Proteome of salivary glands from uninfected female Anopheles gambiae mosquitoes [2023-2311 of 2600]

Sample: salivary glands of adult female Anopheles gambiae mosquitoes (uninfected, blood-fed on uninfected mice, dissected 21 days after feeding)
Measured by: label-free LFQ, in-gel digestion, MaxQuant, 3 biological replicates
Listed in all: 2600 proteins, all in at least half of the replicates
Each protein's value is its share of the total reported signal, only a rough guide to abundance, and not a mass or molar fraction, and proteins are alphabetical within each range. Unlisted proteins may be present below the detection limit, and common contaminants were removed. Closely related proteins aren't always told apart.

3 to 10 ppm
AGAP000012 – tyrosyl-tRNA synthetase [AGAP000012-PA]
AGAP000126 – unspecified product [AGAP000126-PA]
AGAP000142 – unspecified product [AGAP000142-PA]
AGAP000159 – Kinesin-like protein [AGAP000159-PA]
AGAP000289 – prostaglandin reductase 1, gene 2 [AGAP000289-PA]
AGAP000337 – regulator of nonsense transcripts 2 [AGAP000337-PA]
AGAP000376 – Transferrin [AGAP000376-PA]
AGAP000394 – facilitated glucose transporter (solute carrier family 2) [AGAP000394-PA]
AGAP000397 – nucleolar protein 14 [AGAP000397-PA]
AGAP000414 – prostaglandin reductase 1 [AGAP000414-PA]
AGAP000415 – 5-hydroxyisourate hydrolase [AGAP000415-PA]
AGAP000448 – solute carrier family 25 (mitochondrial ornithine transporter) member 2/15 [AGAP000448-PA]
AGAP000513 – dipeptidase E [AGAP000513-PB]
AGAP000519 – diacylglycerol kinase (ATP dependent) [AGAP000519-PA]
AGAP000529 – vacuolar protein sorting 16A [AGAP000529-PA]
AGAP000576 – unspecified product [AGAP000576-PA]
AGAP000648 – unspecified product [AGAP000648-PA]
AGAP000652 – 39S ribosomal protein L38, mitochondrial [AGAP000652-PA]
AGAP000653 – xenotropic and polytropic retrovirus receptor 1 [AGAP000653-PA]
AGAP000711 – unspecified product [AGAP000711-PA]
AGAP000774 – PH and SEC7 domain-containing protein [AGAP000774-PA]
AGAP000842 – NADH dehydrogenase (ubiquinone) 1 alpha subcomplex, assembly factor 1 [AGAP000842-PA]
AGAP000869 – partitioning defective protein 3 [AGAP000869-PA]
AGAP000887 – Xaa-Pro aminopeptidase [AGAP000887-PA]
AGAP000890 – 28S ribosomal protein S29, mitochondrial [AGAP000890-PA]
AGAP000900 – Protein-tyrosine sulfotransferase [AGAP000900-PA]
AGAP000941 – unspecified product [AGAP000941-PA]
AGAP000950 – 39S ribosomal protein L9, mitochondrial [AGAP000950-PA]
AGAP000995 – trafficking protein particle complex 1 [AGAP000995-PA]
AGAP001011 – unspecified product [AGAP001011-PA]
AGAP001027 – sugar transporter ERD6-like 7 [AGAP001027-PA]
AGAP001035 – rapamycin-insensitive companion of mTOR [AGAP001035-PA]
AGAP001057 – ATP-dependent RNA helicase DDX10/DBP4 [AGAP001057-PA]
AGAP001099 – Polybromo-1 [AGAP001099-PA]
AGAP001102 – C-myc promoter-binding protein [AGAP001102-PA]
AGAP001107 – unspecified product [AGAP001107-PB]
AGAP001110 – Sorting nexin family member 27 isoform 1 [AGAP001110-PB]
AGAP001150 – unspecified product [AGAP001150-PA]
AGAP001174 – 14.5 kDa salivary peptide [AGAP001174-PA]
AGAP001261 – L-caldesmon [AGAP001261-PA]
AGAP001290 – Replication factor C subunit 1 [AGAP001290-PA]
AGAP001322 – unspecified product [AGAP001322-PA]
AGAP001357 – beta-catenin-like protein 1 [AGAP001357-PA]
AGAP001455 – unspecified product [AGAP001455-PA]
AGAP001490 – 26S proteasome non-ATPase regulatory subunit 5 [AGAP001490-PA]
AGAP001507 – procollagen-lysine, 2-oxoglutarate 5-dioxygenase [AGAP001507-PA]
AGAP001523 – ATP-binding cassette transporter (ABC transporter) family A member 7 [AGAP001523-PA]
AGAP001526 – RIO kinase 2 [AGAP001526-PA]
AGAP001533 – Rab3 GTPase-activating protein regulatory subunit [AGAP001533-PA]
AGAP001549 – unspecified product [AGAP001549-PA]
AGAP001634 – unspecified product [AGAP001634-PA]
AGAP001644 – dimethylargininase [AGAP001644-PA]
AGAP001670 – translation initiation factor IF-2 [AGAP001670-PA]
AGAP001671 – forkhead box protein A2, hepatocyte nuclear factor 3-beta [AGAP001671-PA]
AGAP001688 – alpha-1,4-N-acetylglucosaminyltransferase EXTL3 [AGAP001688-PA]
AGAP001734 – nicastrin [AGAP001734-PA]
AGAP001761 – ceramide synthetase [AGAP001761-PA]
AGAP001775 – ATP-binding cassette transporter (ABC transporter) family C member 2 [AGAP001775-PA]
AGAP001879 – pre-mRNA-splicing factor CLF1 [AGAP001879-PA]
AGAP001914 – cell division cycle protein 37 [AGAP001914-PA]
AGAP001936 – phosphatidylinositol phospholipase C, beta [AGAP001936-PB]
AGAP002051 – ATP-binding cassette transporter (ABC transporter) family G member 14 [AGAP002051-PA]
AGAP002055 – Beta-galactosidase [AGAP002055-PA]
AGAP002107 – calcyclin binding protein [AGAP002107-PA]
AGAP002250 – calcium/calmodulin-dependent protein kinase kinase [AGAP002250-PA]
AGAP002300 – exosome complex exonuclease [AGAP002300-PB]
AGAP002412 – 39S ribosomal protein L45, mitochondrial [AGAP002412-PA]
AGAP002469 – AP2-associated kinase [AGAP002469-PA]
AGAP002498 – vacuolar protein sorting 39 [AGAP002498-PA]
AGAP002539 – integrator complex subunit 3 [AGAP002539-PA]
AGAP002567 – hormone-sensitive lipase [AGAP002567-PA]
AGAP002568 – Nat13 protein [AGAP002568-PA]
AGAP002594 – apolipoprotein D [AGAP002594-PA]
AGAP002600 – tRNA nucleotidyltransferase (CCA-adding enzyme) [AGAP002600-PA]
AGAP002603 – elongation factor 1 alpha-like protein [AGAP002603-PA]
AGAP002618 – symplekin [AGAP002618-PA]
AGAP002649 – unspecified product [AGAP002649-PA]
AGAP002718 – 4-coumarate:CoA ligase isoform 2 [AGAP002718-PA]
AGAP002933 – 2-oxoglutarate and iron-dependent oxygenase domain-containing protein 1 [AGAP002933-PB]
AGAP002943 – NAD-dependent deacetylase sirtuin 2 [AGAP002943-PA]
AGAP002947 – structural maintenance of chromosome 1 [AGAP002947-PA]
AGAP002954 – pre-mRNA-splicing factor CDC5/CEF1 [AGAP002954-PA]
AGAP003015 – Argininosuccinate synthase [Q7PR38]
AGAP003040 – p90 ribosomal S6 kinase [AGAP003040-PA]
AGAP003156 – isoleucyl-tRNA synthetase [AGAP003156-PA]
AGAP003182 – antiviral helicase SKI2 [AGAP003182-PA]
AGAP003187 – protein-tyrosine phosphatase [AGAP003187-PA]
AGAP003312 – unspecified product [AGAP003312-PA]
AGAP003395 – unspecified product [AGAP003395-PA]
AGAP003430 – vacuolar H+ ATPase M8.9 accessory subunit [AGAP003430-PA]
AGAP003453 – unspecified product [AGAP003453-PA]
AGAP003521 – alpha-2-macroglobulin receptor-associated protein [AGAP003521-PA]
AGAP003540 – unspecified product [AGAP003540-PA]
AGAP003559 – unspecified product [AGAP003559-PA]
AGAP003605 – cullin 2 [AGAP003605-PA]
AGAP003619 – transcription elongation factor SPT6 [AGAP003619-PA]
AGAP003680 – ATP-binding cassette transporter (ABC transporter) family H member 2 [AGAP003680-PA]
AGAP003720 – annexin A4 [AGAP003720-PA]
AGAP003755 – unspecified product [AGAP003755-PA]
AGAP003823 – influenza virus NS1A-binding protein [AGAP003823-PB]
AGAP003901 – unspecified product [AGAP003901-PA]
AGAP003906 – unspecified product [AGAP003906-PA]
AGAP003914 – unspecified product [AGAP003914-PB]
AGAP003945 – olypyrimidine tract-binding protein 2 [AGAP003945-PA]
AGAP003981 – unspecified product [AGAP003981-PA]
AGAP004000 – myosin IX [AGAP004000-PA]
AGAP004049 – MAD, mothers against decapentaplegic interacting protein [AGAP004049-PA]
AGAP004310 – unspecified product [AGAP004310-PA]
AGAP004341 – metastasis-associated protein MTA [AGAP004341-PA]
AGAP004351 – ATP-dependent RNA helicase DDX43 [AGAP004351-PA]
AGAP004384 – unspecified product [AGAP004384-PA]
AGAP004418 – unspecified product [AGAP004418-PA]
AGAP004521 – SNW domain-containing protein 1 [AGAP004521-PA]
AGAP004522 – TBC1 domain family member 22B [AGAP004522-PA]
AGAP004546 – RNA-binding protein 25 [AGAP004546-PA]
AGAP004562 – MFS transporter, PCFT/HCP family, solute carrier family 46 (folate transporter) [AGAP004562-PA]
AGAP004671 – nuclear pore complex protein Nup160 [AGAP004671-PA]
AGAP004703 – DNA-directed RNA polymerase III subunit RPC1 [AGAP004703-PA]
AGAP004782 – tubulin-specific chaperone D [AGAP004782-PA]
AGAP004861 – Tetraspanin [AGAP004861-PA]
AGAP004953 – G protein pathway suppressor 1 [AGAP004953-PA]
AGAP005053 – E3 ubiquitin-protein ligase LRSAM1 [AGAP005053-PA]
AGAP005210 – translation initiation factor eIF-2B subunit gamma [AGAP005210-PA]
AGAP005320 – U3 small nucleolar RNA-interacting protein 2 [AGAP005320-PA]
AGAP005381 – hexosaminidase [AGAP005381-PC]
AGAP005391 – ATP-dependent RNA helicase DDX20 [AGAP005391-PA]
AGAP005414 – misexpression suppressor of ras 6 [AGAP005414-PA]
AGAP005421 – mitochondrial inner membrane protein OXA1L [AGAP005421-PA]
AGAP005545 – unspecified product [AGAP005545-PA]
AGAP005550 – unspecified product [AGAP005550-PA]
AGAP005640 – pre-mRNA-processing factor 6 [AGAP005640-PA]
AGAP005644 – Neurotactin [AGAP005644-PA]
AGAP005712 – phenylalanine-4-hydroxylase [AGAP005712-PC]
AGAP005812 – unspecified product [AGAP005812-PA]
AGAP005847 – hydroxymethylglutaryl-CoA synthase [AGAP005847-PA]
AGAP005853 – four way stop [AGAP005853-PA]
AGAP005892 – importin beta-2 [AGAP005892-PA]
AGAP005934 – Tumor susceptibility 101 protein [AGAP005934-PA]
AGAP005964 – unspecified product [AGAP005964-PA]
AGAP005972 – 4-nitrophenylphosphatase [AGAP005972-PB]
AGAP005976 – unspecified product [AGAP005976-PA]
AGAP006072 – molybdenum cofactor biosynthesis protein [AGAP006072-PA]
AGAP006115 – solute carrier family 4, anion exchanger [AGAP006115-PA]
AGAP006235 – unspecified product [AGAP006235-PA]
AGAP006249 – solute carrier family 12 (potassium/chloride transporters), member 8 [AGAP006249-PA]
AGAP006267 – C-type lectin (CTL) [AGAP006267-PA]
AGAP006364 – ATP-binding cassette transporter (ABC transporter) family B member 4 [AGAP006364-PA]
AGAP006388 – structural maintenance of chromosome 3 (chondroitin sulfate proteoglycan 6) [AGAP006388-PA]
AGAP006428 – unspecified product [AGAP006428-PA]
AGAP006445 – COP9 signalosome complex subunit 3 [AGAP006445-PA]
AGAP006473 – caspar [AGAP006473-PA]
AGAP006511 – histone deacetylase 1/2 [AGAP006511-PA]
AGAP006546 – unspecified product [AGAP006546-PA]
AGAP006569 – acetyl-CoA synthetase [AGAP006569-PA]
AGAP006617 – Armadillo repeat-containing protein 6 [AGAP006617-PA]
AGAP006684 – 39S ribosomal protein L46, mitochondrial [AGAP006684-PA]
AGAP006719 – unspecified product [AGAP006719-PA]
AGAP006747 – IMD pathway signalling NF-kappaB Relish-like transcription factor [AGAP006747-PA]
AGAP006807 – cysteamine dioxygenase [AGAP006807-PA]
AGAP006825 – transient receptor potential for cation channel [AGAP006825-PA]
AGAP006925 – Polypeptide N-acetylgalactosaminyltransferase [AGAP006925-PA]
AGAP006994 – E3 ubiquitin-protein ligase HERC4 [AGAP006994-PA]
AGAP006998 – cohesin complex subunit SA-1/2 [AGAP006998-PA]
AGAP007045 – leucine-rich immune protein (TM) [AGAP007045-PA]
AGAP007130 – protein-tyrosine phosphatase [AGAP007130-PA]
AGAP007242 – cleavage and polyadenylation specificity factor subunit 5 [AGAP007242-PA]
AGAP007256 – Multiple epidermal growth factor-like domains 10 [AGAP007256-PA]
AGAP007335 – E3 ubiquitin-protein ligase BRE1 [AGAP007335-PA]
AGAP007388 – midasin [AGAP007388-PA]
AGAP007390 – peptide-N4-(N-acetyl-beta-glucosaminyl)asparagine amidase [AGAP007390-PA]
AGAP007499 – chloride channel 7 [AGAP007499-PA]
AGAP007503 – Ras-related protein Rab-1A [AGAP007503-PA]
AGAP007511 – ATP-dependent RNA helicase DDX54/DBP10 [AGAP007511-PA]
AGAP007599 – monolysocardiolipin acyltransferase [AGAP007599-PA]
AGAP007717 – unspecified product [AGAP007717-PC]
AGAP007728 – mitochondrial intermediate peptidase [AGAP007728-PA]
AGAP007825 – ATP-dependent RNA helicase DDX23/PRP28 [AGAP007825-PA]
AGAP007849 – laminin, alpha 1/2 [AGAP007849-PA]
AGAP007865 – unspecified product [AGAP007865-PA]
AGAP007885 – ER membrane protein complex subunit 3 [AGAP007885-PA]
AGAP007920 – glucuronosyltransferase [AGAP007920-PA]
AGAP007948 – NET1-associated nuclear protein 1 (U3 small nucleolar RNA-associated protein 1 [AGAP007948-PA]
AGAP008020 – cytochrome P450 [AGAP008020-PA]
AGAP008085 – cation-transporting ATPase 13A1 [AGAP008085-PA]
AGAP008106 – Trafficking protein particle complex subunit 4 [AGAP008106-PA]
AGAP008124 – Chitinase domain-containing protein 1 [AGAP008124-PA]
AGAP008137 – Niemann-Pick C1 protein [AGAP008137-PB]
AGAP008156 – COP9 signalosome complex subunit 6 [AGAP008156-PA]
AGAP008263 – pre-mRNA-processing factor 40 [AGAP008263-PA]
AGAP008300 – elongator complex protein 3 [AGAP008300-PA]
AGAP008304 – 3,5-cyclic-nucleotide phosphodiesterase [AGAP008304-PA]
AGAP008349 – Pyruvate dehyrogenase phosphatase catalytic subunit 1 [AGAP008349-PA]
AGAP008353 [AGAP008353-PA]
AGAP008412 – ubiquitin thioesterase CYLD [AGAP008412-PD]
AGAP008433 – RNA-binding protein 39 [AGAP008433-PB]
AGAP008498 – PCI domain-containing protein 2 [AGAP008498-PA]
AGAP008613 – polypeptide N-acetylgalactosaminyltransferase [AGAP008613-PA]
AGAP008615 – Canopy homolog 2 [AGAP008615-PA]
AGAP008652 – phosphotyrosyl phosphatase activator protein [AGAP008652-PA]
AGAP008656 – semaphorin 6 [AGAP008656-PA]
AGAP008664 – UDP-glucose 4-epimerase [AGAP008664-PA]
AGAP008763 – unspecified product [AGAP008763-PB]
AGAP008859 – unspecified product [AGAP008859-PB]
AGAP008873 – unspecified product [AGAP008873-PB]
AGAP008983 – unspecified product [AGAP008983-PA]
AGAP008990 – lysophospholipase III [AGAP008990-PA]
AGAP009019 – ATP-dependent Clp protease, protease subunit [AGAP009019-PA]
AGAP009032 – Ezrin-binding protein pace-1 [AGAP009032-PA]
AGAP009035 – transcription elongation factor S-II [AGAP009035-PA]
AGAP009178 – Reticulon 4 interacting protein 1 [AGAP009178-PA]
AGAP009285 – unspecified product [AGAP009285-PA]
AGAP009434 – Valacyclovir hydrolase [AGAP009434-PA]
AGAP009438 – pre-rRNA-processing protein TSR1 [AGAP009438-PA]
AGAP009467 – ATP-binding cassette transporter (ABC transporter) family G member 16 [AGAP009467-PA]
AGAP009499 – proto-oncogene C-crk [AGAP009499-PA]
AGAP009615 – unspecified product [AGAP009615-PA]
AGAP009648 – 2-oxo-4-hydroxy-4-carboxy-5-ureidoimidazoline decarboxylase [AGAP009648-PA]
AGAP009693 – unspecified product [AGAP009693-PB]
AGAP009808 – ATP-dependent RNA helicase DDX47/RRP3 [AGAP009808-PA]
AGAP009827 – CCR4-NOT transcription complex subunit 4 [AGAP009827-PA]
AGAP009834 – COP9 signalosome subunit 4 [AGAP009834-PA]
AGAP009860 – unspecified product [AGAP009860-PA]
AGAP009926 – nucleoside diphosphate-linked moiety X motif 19, mitochondrial [AGAP009926-PA]
AGAP009997 – thioredoxin domain-containing protein [AGAP009997-PA]
AGAP010026 – phospholipid-translocating ATPase [AGAP010026-PB]
AGAP010056 – hexosaminidase [AGAP010056-PA]
AGAP010088 – ubiquitin carboxyl-terminal hydrolase 9/24 [AGAP010088-PA]
AGAP010171 – TUDOR-domain protein [AGAP010171-PB]
AGAP010343 – CTL-like protein 2 [AGAP010343-PB]
AGAP010568 – Lipoyl synthase, mitochondrial [AGAP010568-PB]
AGAP010574 – pre-rRNA-processing protein IPI1 [AGAP010574-PA]
AGAP010643 – unspecified product [AGAP010643-PA]
AGAP010673 – unspecified product [AGAP010673-PA]
AGAP010677 – ANK_REP_REGION domain-containing protein [AGAP010677-PA]
AGAP010702 – ATP-dependent RNA helicase DDX24/MAK5 [AGAP010702-PA]
AGAP010710 – Tyrosine-protein kinase [AGAP010710-PB]
AGAP010815 – Thioester-containing protein 1 [AGAP010815-PA]
AGAP010863 – unspecified product [AGAP010863-PA]
AGAP011115 – unspecified product [AGAP011115-PA]
AGAP011202 – unspecified product [AGAP011202-PA]
AGAP011275 – unspecified product [AGAP011275-PA]
AGAP011292 – Protein flightless-1 [AGAP011292-PA]
AGAP011309 – nuclear GTP-binding protein [AGAP011309-PA]
AGAP011316 – sentrin-specific protease 8 [AGAP011316-PA]
AGAP011324 – Alpha-1,2-mannosyltransferase [AGAP011324-PA]
AGAP011364 – unspecified product [AGAP011364-PA]
AGAP011421 – IQ motif and SEC7 domain-containing protein [AGAP011421-PA]
AGAP011474 – ubiquitin-protein ligase E3 C [AGAP011474-PA]
AGAP011531 – Selenium-binding protein 2 [AGAP011531-PA]
AGAP011583 – unspecified product [AGAP011583-PB]
AGAP011689 – unspecified product [AGAP011689-PA]
AGAP011767 – protein farnesyltransferase/geranylgeranyltransferase type-1 subunit alpha [AGAP011767-PA]
AGAP011776 – Protein kinase protein [AGAP011776-PA]
AGAP011814 – guanine nucleotide binding protein (G protein), beta polypeptide 1-like [AGAP011814-PA]
AGAP011849 – platelet-activating factor acetylhydrolase IB subunit alpha [AGAP011849-PA]
AGAP011904 – unspecified product [AGAP011904-PA]
AGAP011913 – unspecified product [AGAP011913-PA]
AGAP011931 – 28S ribosomal protein S31, mitochondrial [AGAP011931-PA]
AGAP011946 – 39S ribosomal protein L15, mitochondrial [AGAP011946-PA]
AGAP011984 – UDP-N-acetyl-alpha-D-galactosamine:polypeptide N-acetylgalactosaminyltransferase 20 [AGAP011984-PA]
AGAP012018 – unspecified product [AGAP012018-PA]
AGAP012090 – unspecified product [AGAP012090-PA]
AGAP012142 – U4/U6 small nuclear ribonucleoprotein Prp31 [AGAP012142-PA]
AGAP012175 – phosphatidylinositol-bisphosphatase [AGAP012175-PA]
AGAP012186 – lipoyltransferase 1 [AGAP012186-PA]
AGAP012190 – unspecified product [AGAP012190-PA]
AGAP012258 – lysophospholipid acyltransferase 5 [AGAP012258-PB]
AGAP012273 – unspecified product [AGAP012273-PA]
AGAP012282 – unspecified product [AGAP012282-PA]
AGAP012369 – pre-mRNA-splicing factor SYF1 [AGAP012369-PA]
AGAP012401 – unspecified product [AGAP012401-PA]
AGAP012523 – ATP-dependent RNA helicase DDX42 [AGAP012523-PA]
AGAP012616 – prophenoloxidase 5 [AGAP012616-PA]
AGAP013277 – geranylgeranyl transferase type-2 subunit beta [AGAP013277-PA]
AGAP013288 – unspecified product [AGAP013288-PA]
AGAP028138 – unspecified product [AGAP028138-PA]
AGAP028609 – transcriptional regulator ATRX [AGAP028609-PA]
AGAP029116 – unspecified product [AGAP029116-PA]
AGAP029128 – unspecified product [AGAP029128-PA]
AGAP029453 – unspecified product [AGAP029453-PB]
AGAP029505 – WAS protein family [AGAP029505-PA]
AGAP029543 – unspecified product [AGAP029543-PA]
AGAP029563 – unspecified product [AGAP029563-PB]
AGAP029616 – unspecified product [AGAP029616-PA]
AGAP029647 – unspecified product [AGAP029647-PA]
AGAP029681 – Tyrosine-protein kinase [AGAP029681-PA]
AGAP029733 – unspecified product [AGAP029733-PA]
AGAP029895 – unspecified product [AGAP029895-PA]
pHCl-2 – pH-sensitive chloride channel 2 [A0A1S4H2E2]